Splicing factor U2AF 26 kDa subunit (U2AF1L4) in Homo sapiens

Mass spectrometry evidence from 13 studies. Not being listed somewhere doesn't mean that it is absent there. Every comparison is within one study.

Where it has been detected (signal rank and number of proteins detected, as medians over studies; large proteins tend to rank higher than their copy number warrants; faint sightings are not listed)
• OCI cells — no. 730 of 2900 (1 study)
• melanoma cells — no. 1700 of 7400 (1 study)
• retina — no. 1000 of 2100 (1 study)
• monocytes — no. 1500 of 3400 (1 study)
• neuroepithelial stem cells — no. 1500 of 3200 (1 study)
• B-ALL cells — no. 1100 of 1800 (1 study)
• spleen — no. 1800 of 3200 (1 study)
• ventricular zone — no. 1600 of 2600 (1 study)
• medulloblastoma — no. 2800 of 7200 (1 study)
• differentiated neurons — no. 2000 of 3200 (1 study)
• aortic smooth muscle cells — no. 2600 of 5300 (1 study)
• ChiPS4 cells — no. 2200 of 3900 (1 study)

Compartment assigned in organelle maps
• nucleus — Flp-In 293 cells

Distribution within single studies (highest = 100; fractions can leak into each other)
• fractions of HEK293T cells: REEP5-positive ER membrane vesicles 100, whole 49, microsomes 41

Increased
• large cell neuroendocrine carcinoma vs adenocarcinoma [early-stage non-small cell lung cancer tumours]: 1.3x (n=10)